Axin interactor, dorsalization associated (AIDA), Bos taurus

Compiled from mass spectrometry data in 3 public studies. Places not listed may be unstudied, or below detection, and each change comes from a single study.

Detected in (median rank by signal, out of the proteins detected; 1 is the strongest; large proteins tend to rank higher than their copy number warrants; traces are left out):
testis: rank 2500 of 4400 (1 study)
arcuate nucleus: rank 2600 of 4300 (1 study)

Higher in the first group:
conventional differentiation medium vs undifferentiated myoblasts in myoblast medium, in primary bovine myoblast lines derived from skeletal muscle and expanded in culture: 1.8× (n=2)